== CWINV6 – Beta-fructofuranosidase, insoluble isoenzyme CWINV6, Arabidopsis thaliana ==

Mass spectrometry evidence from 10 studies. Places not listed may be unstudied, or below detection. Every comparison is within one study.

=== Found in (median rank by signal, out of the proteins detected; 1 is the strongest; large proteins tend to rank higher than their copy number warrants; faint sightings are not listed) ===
- root [no. 2000 of 6600 (3 studies, 1700 to 5200)]
- seedling [no. 3400 of 5000 (2 studies, 3300 to 3400)]

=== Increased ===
- gnat7 knockout vs wild type [rosette leaves of 7-week-old Arabidopsis thaliana Col-0 plants grown in short days]: 2.1× (n=4)
- Albugo candida Nc2 infection (10 days) vs uninfected [apoplastic fluid from leaves of Arabidopsis thaliana]: 5.4× (n=3)
- var1-1 mutant vs wild type, under cold stress at 12 °C [whole Arabidopsis thaliana plants]: quantified only in var1 cold (n=3)
- carbon starvation vs control with carbon [Arabidopsis thaliana Col-0 plants]: 2.3× (n=4)
- nitrogen starvation vs control with nitrogen, in atg5 knockout [Arabidopsis thaliana plants]: 6.6× (n=4)
- nitrogen starvation vs control with nitrogen, in atg7 knockout [Arabidopsis thaliana plants]: 7.9× (n=4)
- carbon starvation vs control with carbon, in atg8 nine-gene mutant [Arabidopsis thaliana plants]: 1.7× (n=4)
- nitrogen starvation vs control with nitrogen, in atg8 nine-gene mutant [Arabidopsis thaliana plants]: 3.5× (n=4)

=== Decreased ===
- 10 mM KNO3 vs 1 mM KNO3, in nlp7 mutant [roots of 11-day-old Arabidopsis thaliana seedlings]: 8.4× (n=4)
- 72 h white light vs 0 h (etiolated) [whole seedlings of Arabidopsis thaliana Col-0 grown 3 days in the dark]: 2.3× (n=3)
- 96 h white light vs 0 h (etiolated) [whole seedlings of Arabidopsis thaliana Col-0 grown 3 days in the dark]: 5.6× (n=3)
- lon1-1 mutant vs wild type Col-0 [8-day-old dark-grown seedlings of Arabidopsis thaliana]: 7.3× (n=3)